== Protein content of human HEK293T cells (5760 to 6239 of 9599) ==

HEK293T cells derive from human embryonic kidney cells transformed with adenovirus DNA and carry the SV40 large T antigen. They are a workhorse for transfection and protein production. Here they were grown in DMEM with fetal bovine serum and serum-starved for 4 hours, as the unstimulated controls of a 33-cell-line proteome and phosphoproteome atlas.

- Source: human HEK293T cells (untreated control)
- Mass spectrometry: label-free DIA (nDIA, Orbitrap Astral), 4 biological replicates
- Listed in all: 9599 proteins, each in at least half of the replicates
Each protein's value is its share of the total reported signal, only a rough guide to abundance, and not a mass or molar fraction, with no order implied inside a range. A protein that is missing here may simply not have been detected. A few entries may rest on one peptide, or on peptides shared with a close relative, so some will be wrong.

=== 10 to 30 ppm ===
symbol,name
ABAT,"4-aminobutyrate aminotransferase, mitochondrial"
ABCD2,ATP-binding cassette sub-family D member 2
ABHD5,1-acylglycerol-3-phosphate O-acyltransferase ABHD5
ABL1,Tyrosine-protein kinase ABL1
ACP6,Lysophosphatidic acid phosphatase type 6
ACTR6,Actin-related protein 6
ACTR8,Actin-related protein 8
ADGRE5,Adhesion G protein-coupled receptor E5
AFAP1,Actin filament-associated protein 1
AIFM2,Ferroptosis suppressor protein 1
AIG1,Androgen-induced gene 1 protein
ALMS1,Centrosome-associated protein ALMS1
ANKRD13D,Ankyrin repeat domain-containing protein 13D
ANKRD16,Ankyrin repeat domain-containing protein 16
ANKRD26,Ankyrin repeat domain-containing protein 26
ANKRD40,Ankyrin repeat domain-containing protein 40
ARG2,"Arginase-2, mitochondrial"
ARHGAP21,Rho GTPase-activating protein 21
ARID3A,AT-rich interactive domain-containing protein 3A
ARMH3,Armadillo-like helical domain-containing protein 3
ASPM,Abnormal spindle-like microcephaly-associated protein
ASXL2,Putative Polycomb group protein ASXL2
ATAD5,ATPase family AAA domain-containing protein 5
ATE1,Arginyl-tRNA--protein transferase 1
ATG13,Autophagy-related protein 13
ATG2B,Autophagy-related protein 2 homolog B
AVEN,Cell death regulator Aven
B4GALT3,"Beta-1,4-galactosyltransferase 3"
BBLN,Bublin coiled-coil protein
BCKDHB,"2-oxoisovalerate dehydrogenase subunit beta, mitochondrial"
BCL9,B-cell CLL/lymphoma 9 protein
BCORL1,BCL-6 corepressor-like protein 1
BECN1,Beclin-1
BLTP1,Bridge-like lipid transfer protein family member 1
BLTP3B,Bridge-like lipid transfer protein family member 3B
BRAF,Serine/threonine-protein kinase B-raf
BRCA1,Breast cancer type 1 susceptibility protein
BRF1,Transcription factor IIIB 90 kDa subunit
BRPF3,Bromodomain and PHD finger-containing protein 3
BUB1,Mitotic checkpoint serine/threonine-protein kinase BUB1
C19orf47,Uncharacterized protein C19orf47
C1orf50,Uncharacterized protein C1orf50
C2orf76,UPF0538 protein C2orf76
C6orf47,Uncharacterized protein C6orf47
C7orf25,UPF0415 protein C7orf25
CACTIN,Splicing factor Cactin
CADPS2,Calcium-dependent secretion activator 2
CAMKV,CaM kinase-like vesicle-associated protein
CARD19,Caspase recruitment domain-containing protein 19
CASC3,Protein CASC3
CASKIN2,Caskin-2
CBR4,3-oxoacyl-[acyl-carrier-protein] reductase
CCDC141,Coiled-coil domain-containing protein 141
CCDC186,Coiled-coil domain-containing protein 186
CCDC71L,Coiled-coil domain-containing protein 71L
CCM2,Cerebral cavernous malformations 2 protein
CCNY,Cyclin-Y
CDAN1,Codanin-1
CDC42EP2,Cdc42 effector protein 2
CDC6,Cell division control protein 6 homolog
CDCA3,Cell division cycle-associated protein 3
CDH1,Cadherin-1
CDH2,Cadherin-2
CDK13,Cyclin-dependent kinase 13
CDKN2AIPNL,CDKN2AIP N-terminal-like protein
CDPF1,Cysteine-rich DPF motif domain-containing protein 1
CEMIP2,Cell surface hyaluronidase CEMIP2
CENPQ,Centromere protein Q
CENPU,Centromere protein U
CEP135,Centrosomal protein of 135 kDa
CEP76,Centrosomal protein of 76 kDa
CHDH,"Choline dehydrogenase, mitochondrial"
CHKA,Choline kinase alpha
CHPF,Chondroitin sulfate synthase 2
CHPF2,Chondroitin sulfate glucuronyltransferase
CHST14,Carbohydrate sulfotransferase 14
CHSY1,Chondroitin sulfate synthase 1
CIC,Protein capicua homolog
CLASRP,CLK4-associating serine/arginine rich protein
CLCN3,H(+)/Cl(-) exchange transporter 3
CLIC5,Chloride intracellular channel protein 5
CLIP2,CAP-Gly domain-containing linker protein 2
CNNM4,Metal transporter CNNM4
CNPY4,Protein canopy homolog 4
CNTNAP1,Contactin-associated protein 1
COMMD6,COMM domain-containing protein 6
COQ8B,"Atypical kinase COQ8B, mitochondrial"
CPNE2,Copine-2
CRTC3,CREB-regulated transcription coactivator 3
CT45A8/CT45A9/CT45A2,Cancer/testis antigen family 45 member A8
CTBS,Di-N-acetylchitobiase
CYHR1,Cysteine and histidine-rich protein 1
CYREN,Cell cycle regulator of non-homologous end joining
CYTH1,Cytohesin-1
DAXX,Death domain-associated protein 6
DCLK3,Serine/threonine-protein kinase DCLK3
DCP2,m7GpppN-mRNA hydrolase
DDX59,Probable ATP-dependent RNA helicase DDX59
DGAT1,Diacylglycerol O-acyltransferase 1
DIS3L,DIS3-like exonuclease 1
DLG3,Disks large homolog 3
DLGAP4,Disks large-associated protein 4
DMAC1,Distal membrane-arm assembly complex protein 1
DNAH9,Dynein axonemal heavy chain 9
DNLZ,DNL-type zinc finger protein
DOCK4,Dedicator of cytokinesis protein 4
DOCK5,Dedicator of cytokinesis protein 5
DOLPP1,Dolichyldiphosphatase 1
DPYD,Dihydropyrimidine dehydrogenase [NADP(+)]
DTD2,D-aminoacyl-tRNA deacylase 2
DTNA,Dystrobrevin alpha
DTNBP1,Dysbindin
DVL3,Segment polarity protein dishevelled homolog DVL-3
DYNC1I1,Cytoplasmic dynein 1 intermediate chain 1
DYNC2LI1,Cytoplasmic dynein 2 light intermediate chain 1
DYRK1A,Dual specificity tyrosine-phosphorylation-regulated kinase 1A
EAF1,ELL-associated factor 1
EAPP,E2F-associated phosphoprotein
ECT2,Protein ECT2
EDEM3,ER degradation-enhancing alpha-mannosidase-like protein 3
EEF1AKMT2,EEF1A lysine methyltransferase 2
EEF2K,Eukaryotic elongation factor 2 kinase
EHD2,EH domain-containing protein 2
EHHADH,Peroxisomal bifunctional enzyme
EMC9,ER membrane protein complex subunit 9
EPB41L5,Band 4.1-like protein 5
EPHA7,Ephrin type-A receptor 7
ERBB2,Receptor tyrosine-protein kinase erbB-2
ERCC5,DNA excision repair protein ERCC-5
ESPNL,Espin-like protein
ETFRF1,Electron transfer flavoprotein regulatory factor 1
EXO1,Exonuclease 1
FAM114A1,Protein NOXP20
FAM117B,Protein FAM117B
FAM118B,Protein FAM118B
FAM133A,Protein FAM133A
FAM171A2,Protein FAM171A2
FAM32A,Protein FAM32A
FAM83D,Protein FAM83D
FAM8A1,Protein FAM8A1
FANCA,Fanconi anemia group A protein
FBRSL1,Fibrosin-1-like protein
FBXL6,F-box/LRR-repeat protein 6
FBXO9,F-box only protein 9
FBXW9,F-box/WD repeat-containing protein 9
FGFR1OP2,FGFR1 oncogene partner 2
FHIP1B,FHF complex subunit HOOK-interacting protein 1B
FIG4,Polyphosphoinositide phosphatase
FKBPL,FK506-binding protein-like
FLVCR1,Choline/ethanolamine transporter FLVCR1
FOXP3,Forkhead box protein P3
FRMD6,FERM domain-containing protein 6
FRMD8,FERM domain-containing protein 8
FTL,Ferritin light chain
FUT8,"Alpha-(1,6)-fucosyltransferase"
GDE1,Glycerophosphodiester phosphodiesterase 1
GID4,Glucose-induced degradation protein 4 homolog
GMEB1,Glucocorticoid modulatory element-binding protein 1
GMEB2,Glucocorticoid modulatory element-binding protein 2
GMPR,GMP reductase 1
GNB4,Guanine nucleotide-binding protein subunit beta-4
GPATCH1,G patch domain-containing protein 1
GPC6,Glypican-6
GPRASP2,G-protein coupled receptor-associated sorting protein 2
GRB14,Growth factor receptor-bound protein 14
GRK6,G protein-coupled receptor kinase 6
HDAC5,Histone deacetylase 5
HEATR5A,HEAT repeat-containing protein 5A
HELB,DNA helicase B
HEY1,Hairy/enhancer-of-split related with YRPW motif protein 1
HMG20B,SWI/SNF-related matrix-associated actin-dependent regulator of chromatin subfamily E member 1-related
IFI35,Interferon-induced 35 kDa protein
IFITM2,Interferon-induced transmembrane protein 2
IFT172,Intraflagellar transport protein 172 homolog
IFT22,Intraflagellar transport protein 22 homolog
IFT56,Intraflagellar transport protein 56
IGF1R,Insulin-like growth factor 1 receptor
ILRUN,Protein ILRUN
IMPA2,Inositol monophosphatase 2
ING2,Inhibitor of growth protein 2
ING3,Inhibitor of growth protein 3
INPP5B,"Type II inositol 1,4,5-trisphosphate 5-phosphatase"
JAK1,Tyrosine-protein kinase JAK1
JMJD1C,Probable JmjC domain-containing histone demethylation protein 2C
KANK2,KN motif and ankyrin repeat domain-containing protein 2
KAT6A,Histone acetyltransferase KAT6A
KDM4A,Lysine-specific demethylase 4A
KIAA0930,Uncharacterized protein KIAA0930
KIF18B,Kinesin-like protein KIF18B
KIF1A,Kinesin-like protein KIF1A
KLHL21,Kelch-like protein 21
L3MBTL2,Lethal(3)malignant brain tumor-like protein 2
L3MBTL3,Lethal(3)malignant brain tumor-like protein 3
LARGE2,Xylosyl- and glucuronyltransferase LARGE2
LENG9,Leukocyte receptor cluster member 9
LHPP,Phospholysine phosphohistidine inorganic pyrophosphate phosphatase
LIMCH1,LIM and calponin homology domains-containing protein 1
LIMS2,LIM and senescent cell antigen-like-containing domain protein 2
LMCD1,LIM and cysteine-rich domains protein 1
LONP2,"Lon protease homolog 2, peroxisomal"
LONRF2,LON peptidase N-terminal domain and RING finger protein 2
LRIF1,Ligand-dependent nuclear receptor-interacting factor 1
LRR1,Leucine-rich repeat protein 1
LRRC1,Leucine-rich repeat-containing protein 1
LRRC4B,Leucine-rich repeat-containing protein 4B
MAD2L1BP,MAD2L1-binding protein
MAGED4,Melanoma-associated antigen D4
MAGI3,"Membrane-associated guanylate kinase, WW and PDZ domain-containing protein 3"
MALSU1,Mitochondrial assembly of ribosomal large subunit protein 1
MAML1,Mastermind-like protein 1
MANBA,Beta-mannosidase
MAPKAP1,Target of rapamycin complex 2 subunit MAPKAP1
MBTPS2,Membrane-bound transcription factor site-2 protease
MCL1,Induced myeloid leukemia cell differentiation protein Mcl-1
MCM10,Protein MCM10 homolog
MCRS1,Microspherule protein 1
MED13,Mediator of RNA polymerase II transcription subunit 13
MED8,Mediator of RNA polymerase II transcription subunit 8
MELK,Maternal embryonic leucine zipper kinase
MGARP,Protein MGARP
MICOS13,MICOS complex subunit MIC13
MIDEAS,Mitotic deacetylase-associated SANT domain protein
MIS12,Protein MIS12 homolog
MIS18A,Protein Mis18-alpha
MITD1,MIT domain-containing protein 1
MLLT1,Protein ENL
MND1,Meiotic nuclear division protein 1 homolog
MOCS3,Adenylyltransferase and sulfurtransferase MOCS3
MSANTD2,Myb/SANT-like DNA-binding domain-containing protein 2
MSL3,MSL complex subunit 3
MTCL2,Microtubule cross-linking factor 2
MTFR1,Mitochondrial fission regulator 1
MTIF3,"Translation initiation factor IF-3, mitochondrial"
MTMR10,Myotubularin-related protein 10
MTX3,Metaxin-3
MYO19,Unconventional myosin-XIX
MYO5C,Unconventional myosin-Vc
MZT1,Mitotic-spindle organizing protein 1
NAAA,N-acylethanolamine-hydrolyzing acid amidase
NADSYN1,Glutamine-dependent NAD(+) synthetase
NBEA,Neurobeachin
NBEAL1,Neurobeachin-like protein 1
NCOA6,Nuclear receptor coactivator 6
NCS1,Neuronal calcium sensor 1
NDOR1,NADPH-dependent diflavin oxidoreductase 1
NDUFB7,NADH dehydrogenase [ubiquinone] 1 beta subcomplex subunit 7
NEBL,Nebulette
NECTIN1,Nectin-1
NEFL,Neurofilament light polypeptide
NEK1,Serine/threonine-protein kinase Nek1
NEK3,Serine/threonine-protein kinase Nek3
NEMP1,Nuclear envelope integral membrane protein 1
NFX1,Transcriptional repressor NF-X1
NFXL1,NF-X1-type zinc finger protein NFXL1
NMI,N-myc-interactor
NOL12,Nucleolar protein 12
NOVA1,RNA-binding protein Nova-1
NPRL3,GATOR1 complex protein NPRL3
NR2C1,Nuclear receptor subfamily 2 group C member 1
NR2C2,Nuclear receptor subfamily 2 group C member 2
NRGN,Neurogranin
NSD1,"Histone-lysine N-methyltransferase, H3 lysine-36 specific"
NSD3,Histone-lysine N-methyltransferase NSD3
NTAN1,Protein N-terminal asparagine amidohydrolase
NUDT2,Bis(5'-nucleosyl)-tetraphosphatase [asymmetrical]
ODR4,Protein odr-4 homolog
OGFOD3,2-oxoglutarate and iron-dependent oxygenase domain-containing protein 3
OIP5,Protein Mis18-beta
OPTN,Optineurin
ORC1,Origin recognition complex subunit 1
OSBPL1A,Oxysterol-binding protein-related protein 1
OSBPL6,Oxysterol-binding protein-related protein 6
OXSM,"3-oxoacyl-[acyl-carrier-protein] synthase, mitochondrial"
PAAT,ATPase PAAT
PAN2,PAN2-PAN3 deadenylation complex catalytic subunit PAN2
PANK3,Pantothenate kinase 3
PARP16,Protein mono-ADP-ribosyltransferase PARP16
PATZ1,"POZ-, AT hook-, and zinc finger-containing protein 1"
PAX6,Paired box protein Pax-6
PAXIP1,PAX-interacting protein 1
PCBD2,Pterin-4-alpha-carbinolamine dehydratase 2
PCTP,Phosphatidylcholine transfer protein
PEX7,Peroxisomal targeting signal 2 receptor
PFKFB4,"6-phosphofructo-2-kinase/fructose-2,6-bisphosphatase 4"
PHACTR2,Phosphatase and actin regulator 2
PHYH,"Phytanoyl-CoA dioxygenase, peroxisomal"
PICK1,PRKCA-binding protein
PIGBOS1,Protein PIGBOS1
PIPSL,Putative PIP5K1A and PSMD4-like protein
PITPNC1,Cytoplasmic phosphatidylinositol transfer protein 1
PKMYT1,Membrane-associated tyrosine- and threonine-specific cdc2-inhibitory kinase
PLA2G15,Lysosomal phospholipase A and acyltransferase
PLCB1,"1-phosphatidylinositol 4,5-bisphosphate phosphodiesterase beta-1"
PLCG2,"1-phosphatidylinositol 4,5-bisphosphate phosphodiesterase gamma-2"
PLGRKT,Plasminogen receptor (KT)
PLPP3,Phospholipid phosphatase 3
PMM1,Phosphomannomutase 1
PMS1,PMS1 protein homolog 1
PNMA1,Paraneoplastic antigen Ma1
POLR3G,DNA-directed RNA polymerase III subunit RPC7
POMGNT1,"Protein O-linked-mannose beta-1,2-N-acetylglucosaminyltransferase 1"
POT1,Protection of telomeres protein 1
PPIP5K1,Inositol hexakisphosphate and diphosphoinositol-pentakisphosphate kinase 1
PPP1R12C,Protein phosphatase 1 regulatory subunit 12C
PPP3CC,Serine/threonine-protein phosphatase 2B catalytic subunit gamma isoform
PPT2,Lysosomal thioesterase PPT2
PRKCA,Protein kinase C alpha type
PRKD1,Serine/threonine-protein kinase D1
PRR14L,Protein PRR14L
PSENEN,Gamma-secretase subunit PEN-2
PSMC3IP,Homologous-pairing protein 2 homolog
PSTPIP2,Proline-serine-threonine phosphatase-interacting protein 2
PTEN,"Phosphatidylinositol 3,4,5-trisphosphate 3-phosphatase and dual-specificity protein phosphatase PTEN"
PTPN14,Tyrosine-protein phosphatase non-receptor type 14
PTPRA,Receptor-type tyrosine-protein phosphatase alpha
PTPRD,Receptor-type tyrosine-protein phosphatase delta
PTRH1,Peptidyl-tRNA hydrolase
PVR,Poliovirus receptor
PWWP2A,PWWP domain-containing protein 2A
R3HCC1,R3H and coiled-coil domain-containing protein 1
RAB11FIP5,Rab11 family-interacting protein 5
RAB29,Ras-related protein Rab-7L1
RAB40C,Ras-related protein Rab-40C
RAB43,Ras-related protein Rab-43
RABL2A,Rab-like protein 2A
RAD1,Cell cycle checkpoint protein RAD1
RALGPS2,Ras-specific guanine nucleotide-releasing factor RalGPS2
RAP2C,Ras-related protein Rap-2c
RAPGEF1,Rap guanine nucleotide exchange factor 1
RAPGEF3,Rap guanine nucleotide exchange factor 3
RAPH1,Ras-associated and pleckstrin homology domains-containing protein 1
RASA2,Ras GTPase-activating protein 2
RASAL2,Ras GTPase-activating protein nGAP
RASGRF2,Ras-specific guanine nucleotide-releasing factor 2
RBKS,Ribokinase
RBM23,Probable RNA-binding protein 23
RBM45,RNA-binding protein 45
RDH10,Retinol dehydrogenase 10
RELCH,RAB11-binding protein RELCH
RFX3,Transcription factor RFX3
RIPK2,Receptor-interacting serine/threonine-protein kinase 2
RNF138,E3 ubiquitin-protein ligase RNF138
RNF31,E3 ubiquitin-protein ligase RNF31
ROGDI,Protein rogdi homolog
RRAGC,Ras-related GTP-binding protein C
RSBN1,Lysine-specific demethylase 9
RTKN,Rhotekin
RTN4IP1,"NAD(P)H oxidoreductase RTN4IP1, mitochondrial"
SAMD4B,Protein Smaug homolog 2
SAV1,Protein salvador homolog 1
SDC4,Syndecan-4
SDHAF2,"Succinate dehydrogenase assembly factor 2, mitochondrial"
SDHD,"Succinate dehydrogenase [ubiquinone] cytochrome b small subunit, mitochondrial"
SDSL,Serine dehydratase-like
SEC14L1,SEC14-like protein 1
SEC22A,Vesicle-trafficking protein SEC22a
SELENOT,Thioredoxin reductase-like selenoprotein T
SENP8,Sentrin-specific protease 8
SEPTIN4,Septin-4
SEPTIN5,Septin-5
SERF2,Small EDRK-rich factor 2
SFT2D1,Vesicle transport protein SFT2A
SH3BP4,SH3 domain-binding protein 4
SH3D19,SH3 domain-containing protein 19
SIN3B,Paired amphipathic helix protein Sin3b
SIPA1L1,Signal-induced proliferation-associated 1-like protein 1
SIRT6,NAD-dependent protein deacylase sirtuin-6
SKA2,Spindle and kinetochore-associated protein 2
SKI,Ski oncogene
SLC26A2,Sulfate transporter
SLC2A14,"Solute carrier family 2, facilitated glucose transporter member 14"
SLC30A5,Proton-coupled zinc antiporter SLC30A5
SLC35F2,Solute carrier family 35 member F2
SLC38A9,Neutral amino acid transporter 9
SLC39A3,Zinc transporter ZIP3
SLC39A7,Zinc transporter SLC39A7
SLC9A8,Sodium/hydrogen exchanger 8
SMAD4,Mothers against decapentaplegic homolog 4
SMG7,Nonsense-mediated mRNA decay factor SMG7
SMIM13,Small integral membrane protein 13
SMYD2,N-lysine methyltransferase SMYD2
SNRK,SNF-related serine/threonine-protein kinase
SPECC1,Cytospin-B
SPICE1,Spindle and centriole-associated protein 1
SPPL2B,Signal peptide peptidase-like 2B
SPRYD7,SPRY domain-containing protein 7
STK32C,Serine/threonine-protein kinase 32C
STX17,Syntaxin-17
STX3,Syntaxin-3
STXBP5,Syntaxin-binding protein 5
SUPT20H,Transcription factor SPT20 homolog
SUV39H1,Histone-lysine N-methyltransferase SUV39H1
TAF10,Transcription initiation factor TFIID subunit 10
TAF1L,Transcription initiation factor TFIID subunit 1-like
TAF3,Transcription initiation factor TFIID subunit 3
TAF5L,TAF5-like RNA polymerase II p300/CBP-associated factor-associated factor 65 kDa subunit 5L
TANC2,Protein TANC2
TANK,TRAF family member-associated NF-kappa-B activator
TAX1BP1,Tax1-binding protein 1
TBC1D10A,TBC1 domain family member 10A
TBC1D2,TBC1 domain family member 2A
TBC1D22B,TBC1 domain family member 22B
TBCK,TBC domain-containing protein kinase-like protein
TDG,G/T mismatch-specific thymine DNA glycosylase
TEFM,"Transcription elongation factor, mitochondrial"
TENM3,Teneurin-3
TESC,Calcineurin B homologous protein 3
TEX30,Testis-expressed protein 30
TGFB1,Transforming growth factor beta-1 proprotein
TIFA,TRAF-interacting protein with FHA domain-containing protein A
TIPIN,TIMELESS-interacting protein
TMEM115,Transmembrane protein 115
TMEM184C,Transmembrane protein 184C
TMEM186,Transmembrane protein 186
TMEM41B,Transmembrane protein 41B
TMEM63B,Mechanosensitive cation channel TMEM63B
TMLHE,"Trimethyllysine dioxygenase, mitochondrial"
TMPRSS9,Transmembrane protease serine 9
TOMM40L,Mitochondrial import receptor subunit TOM40B
TPBG,Trophoblast glycoprotein
TRAK1,Trafficking kinesin-binding protein 1
TRIM72,Tripartite motif-containing protein 72
TRPC4AP,Short transient receptor potential channel 4-associated protein
TRPM7,Transient receptor potential cation channel subfamily M member 7
TSC1,Hamartin
TSEN2,tRNA-splicing endonuclease subunit Sen2
TSPAN9,Tetraspanin-9
TSR3,18S rRNA aminocarboxypropyltransferase
TTC17,Tetratricopeptide repeat protein 17
TTL,Tubulin--tyrosine ligase
TTN,Titin
TTPAL,Alpha-tocopherol transfer protein-like
TUBGCP6,Gamma-tubulin complex component 6
TUT1,Speckle targeted PIP5K1A-regulated poly(A) polymerase
TXNDC15,Thioredoxin domain-containing protein 15
TYK2,Non-receptor tyrosine-protein kinase TYK2
UBAP1,Ubiquitin-associated protein 1
UBASH3B,Ubiquitin-associated and SH3 domain-containing protein B
UBE2H,Ubiquitin-conjugating enzyme E2 H
UIMC1,BRCA1-A complex subunit RAP80
ULBP3,UL16-binding protein 3
UNC93B1,Protein unc-93 homolog B1
UPP1,Uridine phosphorylase 1
UPRT,Uracil phosphoribosyltransferase homolog
USF1,Upstream stimulatory factor 1
USP16,Ubiquitin carboxyl-terminal hydrolase 16
USP32,Ubiquitin carboxyl-terminal hydrolase 32
USP37,Ubiquitin carboxyl-terminal hydrolase 37
USP42,Ubiquitin carboxyl-terminal hydrolase 42
UVRAG,UV radiation resistance-associated gene protein
VAMP4,Vesicle-associated membrane protein 4
VANGL1,Vang-like protein 1
VANGL2,Vang-like protein 2
VGLL4,Transcription cofactor vestigial-like protein 4
VPS37B,Vacuolar protein sorting-associated protein 37B
VPS50,Syndetin
VRK3,Serine/threonine-protein kinase VRK3
WDR47,WD repeat-containing protein 47
WDR62,WD repeat-containing protein 62
WDTC1,WD and tetratricopeptide repeats protein 1
WIPI2,WD repeat domain phosphoinositide-interacting protein 2
WNK2,Serine/threonine-protein kinase WNK2
WRN,Bifunctional 3'-5' exonuclease/ATP-dependent helicase WRN
WWP2,NEDD4-like E3 ubiquitin-protein ligase WWP2
YPEL5,Protein yippee-like 5
ZC3H12C,Probable ribonuclease ZC3H12C
ZCCHC17,Zinc finger CCHC domain-containing protein 17
ZCCHC9,Zinc finger CCHC domain-containing protein 9
ZER1,Protein zer-1 homolog
ZFC3H1,Zinc finger C3H1 domain-containing protein
ZFYVE26,Zinc finger FYVE domain-containing protein 26
ZFYVE9,Zinc finger FYVE domain-containing protein 9
ZHX1,Zinc fingers and homeoboxes protein 1
ZNF143,Zinc finger protein 143
ZNF24,Zinc finger protein 24
ZNF292,Zinc finger protein 292
ZNF316,Zinc finger protein 316
ZNF362,Zinc finger protein 362
ZNF48,Zinc finger protein 48
ZNFX1,NFX1-type zinc finger-containing protein 1